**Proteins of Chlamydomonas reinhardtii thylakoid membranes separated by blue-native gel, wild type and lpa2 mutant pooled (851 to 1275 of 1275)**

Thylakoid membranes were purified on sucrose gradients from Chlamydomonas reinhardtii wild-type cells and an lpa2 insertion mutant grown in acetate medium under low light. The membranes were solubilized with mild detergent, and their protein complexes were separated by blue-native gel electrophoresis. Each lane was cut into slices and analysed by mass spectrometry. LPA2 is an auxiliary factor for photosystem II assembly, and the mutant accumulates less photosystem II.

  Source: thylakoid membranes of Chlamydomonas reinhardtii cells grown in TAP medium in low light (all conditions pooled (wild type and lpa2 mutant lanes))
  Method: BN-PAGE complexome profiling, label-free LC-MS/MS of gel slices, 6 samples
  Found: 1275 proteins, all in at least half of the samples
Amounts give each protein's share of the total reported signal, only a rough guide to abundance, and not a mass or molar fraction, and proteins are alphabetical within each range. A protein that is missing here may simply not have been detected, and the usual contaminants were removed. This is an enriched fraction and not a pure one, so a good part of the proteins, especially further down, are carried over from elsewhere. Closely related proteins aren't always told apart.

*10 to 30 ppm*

| gene | protein name |
| --- | --- |
| AMA2 |  |
| CCB1 |  |
| CCB2 |  |
| CHLREDRAFT_126059 | Small ribosomal subunit protein uS2 |
| CHLRE_01g032750v5 | Uncharacterized protein |
| CHLRE_01g049600v5 | CGL160/ATPI domain-containing protein |
| CHLRE_02g080900v5 | glutaredoxin-dependent peroxiredoxin |
| CHLRE_02g097400v5 | Eukaryotic translation initiation factor 5A |
| CHLRE_02g146700v5 | CHCH domain-containing protein |
| CHLRE_03g181250v5 | NAD(P)-binding domain-containing protein |
| CHLRE_04g217910v5 | Uncharacterized protein |
| CHLRE_05g245950v5 | Dynamin-related GTPase |
| CHLRE_06g278104v5 | Uncharacterized protein |
| CHLRE_06g288650v5 | Fatty acid desaturase domain-containing protein |
| CHLRE_06g292400v5 | Uncharacterized protein |
| CHLRE_09g386740v5 | Uncharacterized protein |
| CHLRE_09g394200v5 | FAS1 domain-containing protein |
| CHLRE_09g413750v5 | 4-aminobutyrate aminotransferase |
| CHLRE_10g434250v5 | Mitochondrial inner membrane translocase |
| CHLRE_10g454734v5 | Chlorophyll a-b binding protein, chloroplastic |
| CHLRE_10g466850v5 | peptidylprolyl isomerase |
| CHLRE_11g467759v5 | Uncharacterized protein |
| CHLRE_12g537550v5 | Uncharacterized protein |
| CHLRE_12g550702v5 | Cyanobacterial aminoacyl-tRNA synthetase CAAD domain-containing protein |
| CHLRE_12g559800v5 | Glutathione S-transferase 3, mitochondrial |
| CHLRE_13g571700v5 | Calcium-dependent protein kinase |
| CHLRE_13g573900v5 | Uncharacterized protein |
| CHLRE_13g603500v5 | Uncharacterized protein |
| CHLRE_16g658526v5 | Uncharacterized protein |
| CHLRE_16g678000v5 | Uncharacterized protein |
| CHLRE_16g684150v5 | DUF7880 domain-containing protein |
| CHLRE_16g690130v5 | DUF7887 domain-containing protein |
| CHLRE_17g734450v5 | Uncharacterized protein |
| CHLRE_17g745097v5 | FAS1 domain-containing protein |
| CHLRE_17g747297v5 | peptidyl-tRNA hydrolase |
| Cre-1.g2716997.t1.p1 |  |
| Cre01.g052250.t1.2 |  |
| Cre02.g073550.t1.2 |  |
| GPM1 |  |
| HXT1 |  |
| MTT1 |  |
| PURA | Adenylosuccinate synthetase, chloroplastic |
| RPL24 |  |
| RPS15 |  |
| TGD1 |  |

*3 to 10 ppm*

| gene name | description |
| --- | --- |
| ACP2 |  |
| ALA3 |  |
| ASD1 |  |
| ASL1 |  |
| ATS1 |  |
| CAH3 |  |
| CAO | Chlorophyllide a oxygenase, chloroplastic |
| CBR1 |  |
| CDC48 |  |
| CEM1 |  |
| CGLD27 |  |
| CHLREDRAFT_168484 | Small ribosomal subunit protein eS1 |
| CHLREDRAFT_174358 | 1-acyl-sn-glycerol-3-phosphate acyltransferase CHLREDRAFT_174358 |
| CHLREDRAFT_190403 | Mitochondrial cardiolipin hydrolase |
| CHLRE_01g004450v5 | Uncharacterized protein |
| CHLRE_01g004500v5 | Aconitase/3-isopropylmalate dehydratase large subunit alpha/beta/alpha domain-containing protein |
| CHLRE_01g007600v5 | Chalcone-flavonone isomerase family protein |
| CHLRE_01g007700v5 | Cytosol aminopeptidase domain-containing protein |
| CHLRE_01g011100v5 | Terpene cyclase/mutase family member |
| CHLRE_01g021251v5 | argininosuccinate lyase |
| CHLRE_01g021500v5 | Choline transporter-like protein |
| CHLRE_01g025500v5 | Uncharacterized protein |
| CHLRE_01g027800v5 | V-type proton ATPase subunit H |
| CHLRE_01g030200v5 | PPM-type phosphatase domain-containing protein |
| CHLRE_01g042550v5 | ER membrane protein complex subunit 1 |
| CHLRE_01g045100v5 | Uncharacterized protein |
| CHLRE_01g053600v5 | Ribosomal protein L27 |
| CHLRE_02g074100v5 | Uncharacterized protein |
| CHLRE_02g077550v5 | Pherophorin domain-containing protein |
| CHLRE_02g086100v5 | Uncharacterized protein |
| CHLRE_02g088500v5 | SnoaL-like domain-containing protein |
| CHLRE_02g088850v5 | 6,7-dimethyl-8-ribityllumazine synthase |
| CHLRE_02g095122v5 | peptidylprolyl isomerase |
| CHLRE_02g099150v5 | Uncharacterized protein |
| CHLRE_02g099800v5 | Uncharacterized protein |
| CHLRE_02g103100v5 | Ketoreductase domain-containing protein |
| CHLRE_02g104850v5 | Uncharacterized protein |
| CHLRE_02g107200v5 | Uncharacterized protein |
| CHLRE_02g107550v5 | Uncharacterized protein |
| CHLRE_02g108850v5 | Large ribosomal subunit protein bL17c |
| CHLRE_02g110350v5 | C2 domain-containing protein |
| CHLRE_02g112650v5 | HIG1 domain-containing protein |
| CHLRE_02g114450v5 | Uncharacterized protein |
| CHLRE_02g114850v5 | Amidase domain-containing protein |
| CHLRE_02g116250v5 | GatB/YqeY domain-containing protein |
| CHLRE_02g116500v5 | Carboxypeptidase |
| CHLRE_02g142206v5 | Uncharacterized protein |
| CHLRE_02g142351v5 | Thioredoxin domain-containing protein |
| CHLRE_02g143650v5 | Uncharacterized protein |
| CHLRE_02g144850v5 | Uncharacterized protein |
| CHLRE_02g147850v5 | Uncharacterized protein |
| CHLRE_03g143847v5 | Uncharacterized protein |
| CHLRE_03g144164v5 | Peptidase M50 domain-containing protein |
| CHLRE_03g146187v5 | Probable N-acetyl-gamma-glutamyl-phosphate reductase, chloroplastic |
| CHLRE_03g148000v5 | Uncharacterized protein |
| CHLRE_03g150300v5 | EF-hand domain-containing protein |
| CHLRE_03g152150v5 | C2H2-type domain-containing protein |
| CHLRE_03g153450v5 | Uncharacterized protein |
| CHLRE_03g154950v5 | Uncharacterized protein |
| CHLRE_03g172850v5 | Cysteine synthase |
| CHLRE_03g177500v5 | HVA22-like protein |
| CHLRE_03g183400v5 | Uncharacterized protein |
| CHLRE_03g184500v5 | ARC6 IMS domain-containing protein |
| CHLRE_03g184700v5 | Peptidase C14 caspase domain-containing protein |
| CHLRE_03g187650v5 | Vitamin B6 photo-protection and homoeostasis-domain-containing protein |
| CHLRE_03g195388v5 | Uncharacterized protein |
| CHLRE_03g196900v5 | Uncharacterized protein |
| CHLRE_03g201750v5 | Uncharacterized protein |
| CHLRE_03g203800v5 | Uncharacterized protein |
| CHLRE_03g207000v5 | Uncharacterized protein |
| CHLRE_03g213313v5 | Uncharacterized protein |
| CHLRE_04g212500v5 | DUF1995 domain-containing protein |
| CHLRE_04g213100v5 | Uncharacterized protein |
| CHLRE_04g217915v5 | Formate nitrite transporter |
| CHLRE_04g217933v5 | Uncharacterized protein |
| CHLRE_04g224750v5 | Uncharacterized protein |
| CHLRE_04g225050v5 | Protein TIC 20 |
| CHLRE_04g225400v5 | Uncharacterized protein |
| CHLRE_05g234637v5 | Uncharacterized protein |
| CHLRE_05g237400v5 | diaminopimelate epimerase |
| CHLRE_05g244900v5 | AI-2E family transporter |
| CHLRE_05g244950v5 | Uncharacterized protein |
| CHLRE_05g246900v5 | Sulfocyanin-like C-terminal domain-containing protein |
| CHLRE_06g250450v5 | Uncharacterized protein |
| CHLRE_06g254500v5 | Uncharacterized protein |
| CHLRE_06g267300v5 | MalT-like TPR region domain-containing protein |
| CHLRE_06g271700v5 | Peptidase M20 dimerisation domain-containing protein |
| CHLRE_06g275100v5 | RRM domain-containing protein |
| CHLRE_06g278183v5 | Uncharacterized protein |
| CHLRE_06g279500v5 | Uncharacterized protein |
| CHLRE_06g282500v5 | Large ribosomal subunit protein uL23c |
| CHLRE_06g284100v5 | Rh protein |
| CHLRE_06g293150v5 | Phosphoglycerate mutase |
| CHLRE_06g295400v5 | Mitochondrial carrier protein |
| CHLRE_06g299350v5 | Transmembrane protein 45B |
| CHLRE_06g303300v5 | Peptidyl-prolyl cis-trans isomerase CYP38-like PsbQ-like domain-containing protein |
| CHLRE_07g315150v5 | Uncharacterized protein |
| CHLRE_07g318750v5 | Phosphoribosylformylglycinamidine cyclo-ligase |
| CHLRE_07g330750v5 | Pherophorin domain-containing protein |
| CHLRE_07g339700v5 | Uncharacterized protein |
| CHLRE_07g353230v5 | ADP-ribosylhydrolase ARH3 |
| CHLRE_08g358552v5 | Uncharacterized protein |
| CHLRE_08g365692v5 | Uncharacterized protein |
| CHLRE_08g368450v5 | Ribophorin II |
| CHLRE_08g370500v5 | gamma-glutamylcyclotransferase |
| CHLRE_08g372950v5 | 4-hydroxy-3-methylbut-2-enyl diphosphate reductase |
| CHLRE_08g373100v5 | Cytochrome P450, CYP97 superfamily |
| CHLRE_08g377150v5 | Uncharacterized protein |
| CHLRE_09g386756v5 | Methyltransferase FkbM domain-containing protein |
| CHLRE_09g387000v5 | Uncharacterized protein |
| CHLRE_09g392500v5 | BAR domain-containing protein |
| CHLRE_09g399150v5 | Uncharacterized protein |
| CHLRE_09g405050v5 | Uncharacterized protein |
| CHLRE_09g414850v5 | Amine oxidase domain-containing protein |
| CHLRE_09g416350v5 | Uncharacterized protein |
| CHLRE_09g416700v5 | O-methyltransferase |
| CHLRE_10g420550v5 | C-terminal processing peptidase |
| CHLRE_10g422201v5 | HMA domain-containing protein |
| CHLRE_10g428650v5 | Uncharacterized protein |
| CHLRE_10g439000v5 | ABC transporter domain-containing protein |
| CHLRE_10g443550v5 | protein-serine/threonine phosphatase |
| CHLRE_10g445750v5 | Uncharacterized protein |
| CHLRE_10g446350v5 | PsbP C-terminal domain-containing protein |
| CHLRE_11g467755v5 | NAD(P)-binding domain-containing protein |
| CHLRE_11g468359v5 | Pherophorin domain-containing protein |
| CHLRE_11g477300v5 | Phosphatase PP2A regulatory subunit A/Splicing factor 3B subunit 1-like HEAT repeat domain-containing protein |
| CHLRE_11g477500v5 | TMEM205-like domain-containing protein |
| CHLRE_11g479050v5 | peptidylprolyl isomerase |
| CHLRE_11g479500v5 | Large ribosomal subunit protein uL4c |
| CHLRE_12g485550v5 | hydroxymethylglutaryl-CoA lyase |
| CHLRE_12g485900v5 | Uncharacterized protein |
| CHLRE_12g489153v5 | 60S ribosomal protein L31 |
| CHLRE_12g494850v5 | adenylate kinase |
| CHLRE_12g498500v5 | PDZ domain-containing protein |
| CHLRE_12g503350v5 | Plastid lipid-associated protein/fibrillin conserved domain-containing protein |
| CHLRE_12g503950v5 | CRAL-TRIO domain-containing protein |
| CHLRE_12g504150v5 | Scaffold protein Nfu/NifU N-terminal domain-containing protein |
| CHLRE_12g505850v5 | 20 kDa chaperonin, chloroplastic |
| CHLRE_12g508500v5 | Peptidase M20 dimerisation domain-containing protein |
| CHLRE_12g510850v5 | Uncharacterized protein |
| CHLRE_12g517100v5 | Chalcone-flavonone isomerase family protein |
| CHLRE_12g525150v5 | Uncharacterized protein |
| CHLRE_12g527050v5 | CRAL-TRIO domain-containing protein |
| CHLRE_12g534350v5 | 3-hydroxybutyryl-CoA dehydrogenase |
| CHLRE_12g537000v5 | Cupin 2 conserved barrel domain-containing protein |
| CHLRE_12g537581v5 | MGS-like domain-containing protein |
| CHLRE_12g540051v5 | Transmembrane protein 186 |
| CHLRE_12g546050v5 | 1-deoxy-D-xylulose-5-phosphate reductoisomerase |
| CHLRE_12g550750v5 | Succinate dehydrogenase assembly factor 2, mitochondrial |
| CHLRE_12g551950v5 | Protein LHCP TRANSLOCATION DEFECT |
| CHLRE_12g555400v5 | Ycf49-like protein |
| CHLRE_13g562501v5 | Selenide, water dikinase |
| CHLRE_13g562750v5 | Uncharacterized protein |
| CHLRE_13g564050v5 | PsbP C-terminal domain-containing protein |
| CHLRE_13g566250v5 | Uncharacterized protein |
| CHLRE_13g567450v5 | Uncharacterized protein |
| CHLRE_13g572200v5 | Tyrosine-specific transport protein |
| CHLRE_13g573351v5 | Small ribosomal subunit protein uS9c |
| CHLRE_13g581850v5 | Protein kinase domain-containing protein |
| CHLRE_13g586300v5 | peptidylprolyl isomerase |
| CHLRE_13g586450v5 | N-acetyltransferase domain-containing protein |
| CHLRE_13g587100v5 | Uncharacterized protein |
| CHLRE_13g588700v5 | Uncharacterized protein |
| CHLRE_13g590300v5 | CYTH domain-containing protein |
| CHLRE_13g604150v5 | Uncharacterized protein |
| CHLRE_14g612450v5 | Large ribosomal subunit protein uL15/eL18 domain-containing protein |
| CHLRE_14g614600v5 | Uncharacterized protein |
| CHLRE_14g615050v5 | Ubiquitin-like domain-containing protein |
| CHLRE_14g616600v5 | G domain-containing protein |
| CHLRE_14g618950v5 | ER membrane protein complex subunit 10 |
| CHLRE_14g624850v5 | Uncharacterized protein |
| CHLRE_14g626200v5 | procollagen-proline 4-dioxygenase |
| CHLRE_14g626750v5 | Uncharacterized protein |
| CHLRE_14g629000v5 | Nucleotide-diphospho-sugar transferase domain-containing protein |
| CHLRE_15g641875v5 | Methyltransferase type 11 domain-containing protein |
| CHLRE_16g649300v5 | Uncharacterized protein |
| CHLRE_16g652550v5 | KOW domain-containing protein |
| CHLRE_16g655150v5 | Uncharacterized protein |
| CHLRE_16g659950v5 | Uncharacterized protein |
| CHLRE_16g666550v5 | Uncharacterized protein |
| CHLRE_16g669525v5 | ABC transporter domain-containing protein |
| CHLRE_16g672300v5 | HMG box domain-containing protein |
| CHLRE_16g675300v5 | Major facilitator superfamily (MFS) profile domain-containing protein |
| CHLRE_16g675958v5 | Transmembrane 9 superfamily member |
| CHLRE_16g676550v5 | Uncharacterized protein |
| CHLRE_16g683550v5 | Methionine synthase reductase |
| CHLRE_16g683750v5 | Uncharacterized protein |
| CHLRE_16g684750v5 | NADP-dependent oxidoreductase domain-containing protein |
| CHLRE_16g692751v5 | Uncharacterized protein |
| CHLRE_16g695500v5 | Molybdate-anion transporter |
| CHLRE_17g705900v5 | Uncharacterized protein |
| CHLRE_17g712400v5 | Uncharacterized protein |
| CHLRE_17g715250v5 | Biotin carboxyl carrier protein of acetyl-CoA carboxylase |
| CHLRE_17g715300v5 | Polycystin cation channel PKD1/PKD2 domain-containing protein |
| CHLRE_17g715500v5 | Thioredoxin domain-containing protein |
| CHLRE_17g719000v5 | RNA helicase |
| CHLRE_17g721450v5 | Uncharacterized protein |
| CHLRE_17g729450v5 | Chloride channel protein |
| CHLRE_17g738200v5 | PRC-barrel domain-containing protein |
| CHLRE_17g745697v5 | Protein ENHANCED DISEASE RESISTANCE 2 C-terminal domain-containing protein |
| CHLRE_17g746597v5 | Carboxypeptidase |
| COP3 |  |
| COX23 |  |
| CPN60B1 |  |
| Cre-1.g2717044.t1.p1 |  |
| Cre01.g066552.t1.1 |  |
| Cre03.g156600.t1.2 |  |
| Cre03.g188250.t1.2 |  |
| DPD1 |  |
| DPS1 |  |
| EFG1 |  |
| EFT2 |  |
| FAS1 |  |
| FBA1 |  |
| FBP1 |  |
| GCSH |  |
| GND1 |  |
| GPX5 | Glutathione peroxidase-like peroxiredoxin GPX5 |
| HMO1 |  |
| LEU1S |  |
| PCR1 |  |
| PIK1 |  |
| PLP2 |  |
| PLP4 |  |
| PRA1 |  |
| PRPL29 | Putative chloroplast ribosomal protein L29, imported to chloroplast, large ribosomal subunit |
| PSRP3 |  |
| RAB23 |  |
| RPI1 |  |
| RPL18 |  |
| RPL22 |  |
| RPS10 |  |
| RPS14 | Small ribosomal subunit protein uS11 |
| RPS18 |  |
| RPS28 |  |
| RPS6 |  |
| RPS8 |  |
| RPS9 |  |
| SIR3 |  |
| SODA | Superoxide dismutase [Mn], mitochondrial |
| SPP2 |  |
| SQD1 |  |
| THS1 |  |
| TIC21 |  |
| VTE3 |  |
| ZYS4 |  |

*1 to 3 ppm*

| gene | name |
| --- | --- |
| ARL3 | ADP-ribosylation factor-like protein 3 |
| CEP6 |  |
| CGE1 |  |
| CHLRE_01g000250v5 | VTT domain-containing protein |
| CHLRE_01g000350v5 | FAD-binding FR-type domain-containing protein |
| CHLRE_01g001100v5 | Uncharacterized protein |
| CHLRE_01g003550v5 | Rhodanese domain-containing protein |
| CHLRE_01g017050v5 | Uncharacterized protein |
| CHLRE_01g019600v5 | Uncharacterized protein |
| CHLRE_02g074650v5 | ACB domain-containing protein |
| CHLRE_02g074950v5 | PhoD-like phosphatase domain-containing protein |
| CHLRE_02g077350v5 | Histidinol dehydrogenase, chloroplastic |
| CHLRE_02g083800v5 | NAD(P)-binding domain-containing protein |
| CHLRE_02g091850v5 | Enoyl-CoA hydratase |
| CHLRE_02g092050v5 | Mitochondrial carrier protein |
| CHLRE_02g092400v5 | NTF2 domain-containing protein |
| CHLRE_02g095080v5 | Band 7 domain-containing protein |
| CHLRE_02g096400v5 | type II protein arginine methyltransferase |
| CHLRE_02g104900v5 | Obg-like ATPase 1 |
| CHLRE_02g113550v5 | Uncharacterized protein |
| CHLRE_02g142800v5 | Uncharacterized protein |
| CHLRE_03g145207v5 | Uncharacterized protein |
| CHLRE_03g160500v5 | Lysine--tRNA ligase |
| CHLRE_03g167400v5 | Uncharacterized protein |
| CHLRE_03g171050v5 | Glycoside hydrolase |
| CHLRE_03g174300v5 | Uncharacterized protein |
| CHLRE_03g177900v5 | Metaxin |
| CHLRE_03g179901v5 | Uncharacterized protein |
| CHLRE_03g181300v5 | 3-phosphoshikimate 1-carboxyvinyltransferase |
| CHLRE_03g189300v5 | Plastid lipid-associated protein/fibrillin conserved domain-containing protein |
| CHLRE_03g193800v5 | asparagine--tRNA ligase |
| CHLRE_03g200350v5 | Methyltransferase type 11 domain-containing protein |
| CHLRE_03g211409v5 | Uncharacterized protein |
| CHLRE_04g215850v5 | Importin subunit alpha |
| CHLRE_04g221550v5 | Uncharacterized protein |
| CHLRE_05g232751v5 | Major facilitator superfamily (MFS) profile domain-containing protein |
| CHLRE_05g238364v5 | Uncharacterized protein |
| CHLRE_05g243050v5 | Thioredoxin domain-containing protein |
| CHLRE_06g250250v5 | V-type proton ATPase subunit C |
| CHLRE_06g257850v5 | Protein phosphatase |
| CHLRE_06g260400v5 | Uncharacterized protein |
| CHLRE_06g261300v5 | Mannose-P-dolichol utilization defect 1 protein |
| CHLRE_06g269650v5 | CBM20 domain-containing protein |
| CHLRE_06g278087v5 | DUF7605 domain-containing protein |
| CHLRE_06g278103v5 | DOMON domain-containing protein |
| CHLRE_06g286300v5 | Methyltransferase type 11 domain-containing protein |
| CHLRE_06g286350v5 | Methyltransferase type 11 domain-containing protein |
| CHLRE_06g290100v5 | Syntaxin 6 |
| CHLRE_06g291550v5 | Uncharacterized protein |
| CHLRE_06g293582v5 | Leucine--tRNA ligase |
| CHLRE_07g316000v5 | Uncharacterized protein |
| CHLRE_07g319950v5 | Uncharacterized protein |
| CHLRE_07g325740v5 | Phosphate transporter |
| CHLRE_07g327079v5 | Flavin reductase like domain-containing protein |
| CHLRE_07g328150v5 | protein disulfide-isomerase |
| CHLRE_07g332500v5 | Glycosyltransferase |
| CHLRE_07g339200v5 | Uncharacterized protein |
| CHLRE_07g356850v5 | UspA domain-containing protein |
| CHLRE_08g372200v5 | Uncharacterized protein |
| CHLRE_08g376450v5 | DUF3593 domain-containing protein |
| CHLRE_09g391023v5 | Serine/threonine-protein phosphatase |
| CHLRE_09g396252v5 | glutathione-disulfide reductase |
| CHLRE_09g396363v5 | Uncharacterized protein |
| CHLRE_09g397400v5 | Protochlorophyllide reductase |
| CHLRE_09g407300v5 | AB hydrolase-1 domain-containing protein |
| CHLRE_09g416050v5 | argininosuccinate synthase |
| CHLRE_09g416850v5 | Rhodanese domain-containing protein |
| CHLRE_10g433400v5 | Mitochondrial pyruvate carrier |
| CHLRE_10g433600v5 | methylenetetrahydrofolate reductase (NADH) |
| CHLRE_10g437950v5 | alpha-mannosidase |
| CHLRE_11g467717v5 | CN hydrolase domain-containing protein |
| CHLRE_11g468400v5 | Uncharacterized protein |
| CHLRE_11g478850v5 | Plastid lipid-associated protein/fibrillin conserved domain-containing protein |
| CHLRE_12g489750v5 | Cilia- and flagella-associated protein 52 |
| CHLRE_12g494450v5 | 30S ribosomal protein S16, chloroplastic |
| CHLRE_12g503500v5 | Golgi apparatus protein 1 |
| CHLRE_12g517900v5 | Protein translocase subunit SecA |
| CHLRE_12g530850v5 | Uncharacterized protein |
| CHLRE_12g537641v5 | Uncharacterized protein |
| CHLRE_12g538350v5 | ferroxidase |
| CHLRE_12g545177v5 | Ribosome-recycling factor, chloroplastic |
| CHLRE_12g558050v5 | Uncharacterized protein |
| CHLRE_13g572900v5 | oligopeptidase A |
| CHLRE_13g577500v5 | t-SNARE coiled-coil homology domain-containing protein |
| CHLRE_13g604300v5 | Uncharacterized protein |
| CHLRE_13g607900v5 | Uncharacterized protein |
| CHLRE_14g609950v5 | Uncharacterized protein |
| CHLRE_14g619950v5 | GCK domain-containing protein |
| CHLRE_14g630550v5 | PDZ domain-containing protein |
| CHLRE_16g650050v5 | Rhodanese domain-containing protein |
| CHLRE_16g672050v5 | NAD(P)-binding domain-containing protein |
| CHLRE_16g674800v5 | Plastid lipid-associated protein/fibrillin conserved domain-containing protein |
| CHLRE_16g683350v5 | HotDog ACOT-type domain-containing protein |
| CHLRE_16g688526v5 | Protein kinase domain-containing protein |
| CHLRE_16g689983v5 | Cytochrome c synthesis 4 protein |
| CHLRE_16g695800v5 | CBM20 domain-containing protein |
| CHLRE_17g702200v5 | Uncharacterized protein |
| CHLRE_17g703200v5 | CRAL-TRIO domain-containing protein |
| CHLRE_17g722800v5 | Uncharacterized protein |
| CHLRE_17g726750v5 | Phospho-2-dehydro-3-deoxyheptonate aldolase |
| CHLRE_17g728100v5 | Peptidase M20 dimerisation domain-containing protein |
| CHLRE_17g731850v5 | 2,4-dienoyl-CoA reductase [(3E)-enoyl-CoA-producing] |
| CHLRE_17g741000v5 | Translocon-associated protein subunit alpha |
| CHLRE_17g741850v5 | RRM domain-containing protein |
| CHLRE_18g749497v5 | phosphoribosylamine--glycine ligase |
| CMP2 |  |
| Cre-1.g2716986.t1.p1 |  |
| Cre-1.g2717058.t1.p1 |  |
| Cre08.g382350.t1.2 |  |
| CYN23 | Cyclophilin-like protein |
| ELI1 |  |
| FTR1 |  |
| MRPL7 |  |
| MRPS2 |  |
| PLP7 |  |
| RPL5 |  |
| RPS19 |  |
| RPS24 |  |
| RSP9 |  |
| TAT3 |  |
| TIM9 |  |
| UBA1 |  |
| UPT1 |  |

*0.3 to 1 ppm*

| symbol | protein name |
| --- | --- |
| CDJ1 |  |
| CHLRE_02g073850v5 | Uncharacterized protein |
| CHLRE_02g144700v5 | Phosphate transporter |
| CHLRE_03g153900v5 | FAD-binding domain-containing protein |
| CHLRE_04g212300v5 | PPM-type phosphatase domain-containing protein |
| CHLRE_07g315700v5 | peptidylprolyl isomerase |
| CHLRE_07g356400v5 | Centriole proteome protein |
| CHLRE_10g422450v5 | Hexosyltransferase |
| CHLRE_10g443850v5 | Uncharacterized protein |
| CHLRE_11g474950v5 | Uncharacterized protein |
| MRPL11 |  |